**Trigonelline-treated versus untreated human HepG2 cells**

Trigonelline (N-methylnicotinic acid) is an alkaloid that, with caffeine, is one of the main bioactive compounds in coffee. HepG2 hepatoblastoma cells, a common model of human liver cells, were exposed to 100 µM trigonelline for 24 hours and compared with untreated cells. Whole-cell proteins were measured by label-free mass spectrometry.

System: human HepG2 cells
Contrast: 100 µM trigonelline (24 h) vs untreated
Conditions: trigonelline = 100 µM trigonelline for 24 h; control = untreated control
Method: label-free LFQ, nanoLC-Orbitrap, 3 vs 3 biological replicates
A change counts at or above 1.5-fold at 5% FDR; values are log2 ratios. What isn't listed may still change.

Of 314 proteins tested, 4 were higher and 3 lower in “trigonelline” than in “control”.

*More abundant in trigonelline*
ECH1 Delta(3,5)-Delta(2,4)-dienoyl-CoA isomerase, mitochondrial [Q13011] | +1.6, 3/3 agree, q=0.02
STOML2 Stomatin-like protein 2, mitochondrial [Q9UJZ1] | +1.3, 2/2 agree, q=0.02
CHD4 Chromodomain-helicase-DNA-binding protein 4 [Q14839] | +0.9, 3/3 agree, q=0.05
SNRPD1 Small nuclear ribonucleoprotein Sm D1 [P62314] | +0.8, 3/3 agree, q=0.04

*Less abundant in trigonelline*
PDCD5 Programmed cell death protein 5 [O14737] | -2.3, 2/2 agree, q=0.002
EML4 Echinoderm microtubule-associated protein-like 4 [Q9HC35] | -1.9, 2/2 agree, q=0.04
TALDO1 Transaldolase [P37837] | -0.6, 3/3 agree, q=0.04

Two mitochondrial proteins rise: ECH1, an auxiliary enzyme of unsaturated fatty acid beta-oxidation, and STOML2, a scaffold of the inner membrane that supports cardiolipin organisation and respiratory complex assembly. Programmed cell death protein 5 and the microtubule-associated EML4 fall most strongly, and transaldolase of the pentose phosphate pathway falls modestly.